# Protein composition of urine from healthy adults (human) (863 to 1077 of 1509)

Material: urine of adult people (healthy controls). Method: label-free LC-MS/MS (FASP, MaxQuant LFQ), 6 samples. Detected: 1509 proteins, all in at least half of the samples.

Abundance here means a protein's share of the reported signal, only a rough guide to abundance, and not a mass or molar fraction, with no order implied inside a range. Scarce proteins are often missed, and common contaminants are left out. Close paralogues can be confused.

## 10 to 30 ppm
A0A087WSY8; Angiotensin-converting enzyme (ACE); Angiotensin-converting enzyme 2 (ACE2); Disintegrin and metalloproteinase domain-containing protein 9 (ADAM9); ADAM DEC1 (ADAMDEC1); Adhesion G protein-coupled receptor E5 (ADGRE5); Aldo-keto reductase family 1 member C3 (AKR1C3/AKR1C1/AKR1C2); Aflatoxin B1 aldehyde reductase member 2 (AKR7A2); CD166 antigen (ALCAM); Retinaldehyde dehydrogenase 3 (ALDH1A3/ALDH1A2); Aldehyde dehydrogenase, mitochondrial (ALDH2); Intestinal-type alkaline phosphatase (ALPI).
Alkaline phosphatase, tissue-nonspecific isozyme (ALPL); Annexin A10 (ANXA10); Annexin A4 (ANXA4); ADP-ribosylation factor 1 (ARF1/ARF3); Rho GDP-dissociation inhibitor 1 (ARHGDIA); Arylsulfatase F (ARSF); Argininosuccinate synthase (ASS1); Sodium/potassium-transporting ATPase subunit beta-1 (ATP1B1); V-type proton ATPase catalytic subunit A (ATP6V1A); BAR/IMD domain-containing adapter protein 2 (BAIAP2); BMP and activin membrane-bound inhibitor homolog (BAMBI); Complement component C6 (C6).
UPF0669 protein C6orf120 (C6orf120); Complement component C8 gamma chain (C8G); Carbonic anhydrase 12 (CA12); Cell adhesion molecule 2 (CADM2); Cell adhesion molecule 3 (CADM3); Calumenin (CALU); Calnexin (CANX); F-actin-capping protein subunit beta (CAPZB); Calpastatin (CAST); Carbonyl reductase [NADPH] 1 (CBR1); CCN family member 4 (CCN4); Tumor necrosis factor receptor superfamily member 5 (CD40).
Membrane cofactor protein (CD46); CD99 antigen (CD99); Cadherin-19 (CDH19); Complement factor H-related protein 2 (CFHR2); Charged multivesicular body protein 1a (CHMP1A); Charged multivesicular body protein 2b (CHMP2B); Creatine kinase B-type (CKB); C-type lectin domain family 7 member A (CLEC7A); Calsyntenin-3 (CLSTN3); Collectrin (CLTRN); 2',3'-cyclic-nucleotide 3'-phosphodiesterase (CNP); Collagen alpha-2(V) chain (COL5A2).
Collagen alpha-1(VII) chain (COL7A1); Coronin-1A (CORO1A); Cellular retinoic acid-binding protein 2 (CRABP2); Cysteine-rich motor neuron 1 protein (CRIM1); Adapter molecule crk (CRK); Cartilage acidic protein 1 (CRTAC1); Ketimine reductase mu-crystallin (CRYM); Cystatin-SA (CST2); Cathepsin S (CTSS); Plasma membrane ascorbate-dependent reductase CYBRD1 (CYBRD1); Integral membrane protein DGCR2/IDD (DGCR2); Epidermal growth factor receptor (EGFR).
EH domain-containing protein 4 (EHD4); Eukaryotic translation initiation factor 5A-1 (EIF5A/EIF5AL1); Protein ELFN1 (ELFN1); ER membrane protein complex subunit 10 (EMC10); Echinoderm microtubule-associated protein-like 5 (EML5); Autotaxin (ENPP2); Mammalian ependymin-related protein 1 (EPDR1); Ephrin type-A receptor 4 (EPHA4); Epidermal growth factor receptor kinase substrate 8-like protein 2 (EPS8L2); ERO1-like protein alpha (ERO1A); S-formylglutathione hydrolase (ESD); Extracellular serine/threonine protein kinase FAM20C (FAM20C).
High affinity immunoglobulin alpha and immunoglobulin mu Fc receptor (FCAMR); Low affinity immunoglobulin epsilon Fc receptor (FCER2); Fetuin-B (FETUB); Fibroblast growth factor-binding protein 2 (FGFBP2); Peptidyl-prolyl cis-trans isomerase FKBP1A (FKBP1A); Leucine-rich repeat transmembrane protein FLRT3 (FLRT3); Folate receptor beta (FOLR2); Follistatin-related protein 3 (FSTL3); Furin (FURIN); Sodium/potassium-transporting ATPase subunit gamma (FXYD2); Frizzled-1 (FZD1); GTP cyclohydrolase 1 feedback regulatory protein (GCHFR).
Guanine nucleotide-binding protein subunit alpha-11 (GNA11); Guanine nucleotide-binding protein G(s) subunit alpha isoforms short (GNAS); Guanine nucleotide-binding protein G(I)/G(S)/G(O) subunit gamma-12 (GNG12); Cell surface A33 antigen (GPA33); Glucose-6-phosphate isomerase (GPI); Glyoxylate reductase/hydroxypyruvate reductase (GRHPR); Glutathione S-transferase Mu 5 (GSTM5); Guanylate cyclase activator 2B (GUCA2B); Histone H1.4 (H1-4); Histone H2B type 1-L (H2BC13/H2BC14/H2BC15/…); Hypoxia-inducible lipid droplet-associated protein (HILPDA); Serine protease hepsin (HPN).
Hypoxia up-regulated protein 1 (HYOU1); Immunoglobulin heavy constant delta (IGHD); Immunoglobulin kappa variable 1-16 (IGKV1-16); Immunoglobulin kappa variable 2-30 (IGKV2-30); Immunoglobulin lambda variable 1-40 (IGLV1-40); Immunoglobulin lambda variable 5-45 (IGLV5-45); Immunoglobulin lambda variable 6-57 (IGLV6-57); Interleukin-13 receptor subunit alpha-1 (IL13RA1); Interleukin-2 receptor subunit beta (IL2RB); Interleukin-6 receptor subunit alpha (IL6R); Ras GTPase-activating-like protein IQGAP1 (IQGAP1); Intelectin-1 (ITLN1).
Junctional adhesion molecule-like (JAML); Keratinocyte-associated transmembrane protein 2 (KCT2); Ketohexokinase (KHK); Kinesin-1 heavy chain (KIF5B/KIF5C/KIF5A); Mast/stem cell growth factor receptor Kit (KIT); Kallikrein-11 (KLK11); Leukocyte-associated immunoglobulin-like receptor 2 (LAIR2); Laminin subunit beta-1 (LAMB1); LIM and SH3 domain protein 1 (LASP1); L-lactate dehydrogenase A chain (LDHA); Beta-1,3-N-acetylglucosaminyltransferase lunatic fringe (LFNG); Galectin-1 (LGALS1).
Lutropin subunit beta (LHB); Prelamin-A/C (LMNA); Leucine-rich repeat-containing protein 15 (LRRC15); Lipolysis-stimulated lipoprotein receptor (LSR); Ly6/PLAUR domain-containing protein 2 (LYPD2); Alpha-mannosidase 2 (MAN2A1); Mannan-binding lectin serine protease 1 (MASP1); Mannose-binding protein C (MBL2); Multiple epidermal growth factor-like domains protein 9 (MEGF9); Matrix extracellular phosphoglycoprotein (MEPE); Macrophage migration inhibitory factor (MIF); MIT domain-containing protein 1 (MITD1).
Growth/differentiation factor 8 (MSTN); Mucin-16 (MUC16); Myeloid-derived growth factor (MYDGF); Myosin light polypeptide 6 (MYL6); Unconventional myosin-Ic (MYO1C); Neural cell adhesion molecule 2 (NCAM2); Nidogen-2 (NID2); Nucleoside diphosphate kinase B (NME2/NME2P1); Neurogenic locus notch homolog protein 2 (NOTCH2); Neuroplastin (NPTN); Ribosyldihydronicotinamide dehydrogenase [quinone] (NQO2); Oxidized purine nucleoside triphosphate hydrolase (NUDT1).
Mimecan (OGN); Osteomodulin (OMD); Protein kinase C and casein kinase substrate in neurons protein 3 (PACSIN3); Peptidyl-glycine alpha-amidating monooxygenase (PAM); Pterin-4-alpha-carbinolamine dehydratase (PCBD1); Protocadherin-19 (PCDH19); Platelet-derived growth factor receptor alpha (PDGFRA); Protein disulfide-isomerase A3 (PDIA3); Xaa-Pro dipeptidase (PEPD); Urokinase plasminogen activator surface receptor (PLAUR); Plastin-3 (PLS3); Phospholipid scramblase 1 (PLSCR1).
Purine nucleoside phosphorylase (PNP); Podocalyxin-like protein 2 (PODXL2); Proline-rich acidic protein 1 (PRAP1); Prolargin (PRELP); DNA primase large subunit (PRIM2); Serine protease 23 (PRSS23); Proteasome subunit alpha type-6 (PSMA6); Receptor-type tyrosine-protein phosphatase delta (PTPRD); Receptor-type tyrosine-protein phosphatase F (PTPRF); Receptor-type tyrosine-protein phosphatase kappa (PTPRK); Receptor-type tyrosine-protein phosphatase mu (PTPRM); Parvalbumin alpha (PVALB).
Ras-related protein Rab-10 (RAB10); Ras-related protein Rab-5C (RAB5C); Ras-related protein Rab-7a (RAB7A); UV excision repair protein RAD23 homolog B (RAD23B); Retinoic acid receptor responder protein 1 (RARRES1); E3 ubiquitin-protein ligase RNF13 (RNF13); E3 ubiquitin-protein ligase RNF167 (RNF167); Ribonuclease inhibitor (RNH1); Reticulon-4 receptor (RTN4R); Protein S100-P (S100P); Sciellin (SCEL); Sodium channel regulatory subunit beta-3 (SCN3B).
Signal peptide, CUB and EGF-like domain-containing protein 1 (SCUBE1); Secreted frizzled-related protein 4 (SFRP4); Sex hormone-binding globulin (SHBG); Protein shisa-2 homolog (SHISA2); Protein shisa-7 (SHISA7); Serine hydroxymethyltransferase, cytosolic (SHMT1); Solute carrier family 2, facilitated glucose transporter member 5 (SLC2A5); Metal cation symporter ZIP14 (SLC39A14); Choline transporter-like protein 4 (SLC44A4); Cyclic GMP-AMP phosphodiesterase SMPDL3A (SMPDL3A); Gamma-synuclein (SNCG); Serine protease inhibitor Kazal-type 7 (SPINK7).
Soluble scavenger receptor cysteine-rich domain-containing protein SSC5D (SSC5D); Suppressor of tumorigenicity 14 protein (ST14); Type 2 lactosamine alpha-2,3-sialyltransferase (ST3GAL6); Beta-galactoside alpha-2,6-sialyltransferase 2 (ST6GAL2); Transgelin-2 (TAGLN2); Tubulin-specific chaperone A (TBCA); Transcobalamin-2 (TCN2); Transketolase (TKT); Protein lifeguard 3 (TMBIM1); Transmembrane protease serine 11D (TMPRSS11D); Tropomyosin alpha-3 chain (TPM3); Tubulin alpha-1B chain (TUBA1B/TUBA1A/TUBA1C/…).
Tyrosine-protein kinase receptor TYRO3 (TYRO3); Ubiquitin-conjugating enzyme E2 variant 3 (UEVLD); Netrin receptor UNC5C (UNC5C); Uroplakin-1a (UPK1A); Uroplakin-2 (UPK2); Ubiquitin-related modifier 1 (URM1); Synaptic vesicle membrane protein VAT-1 homolog (VAT1); Vacuolar protein sorting-associated protein 28 homolog (VPS28); V-set and transmembrane domain-containing protein 2A (VSTM2A); von Willebrand factor A domain-containing protein 1 (VWA1); 14-3-3 protein gamma (YWHAG).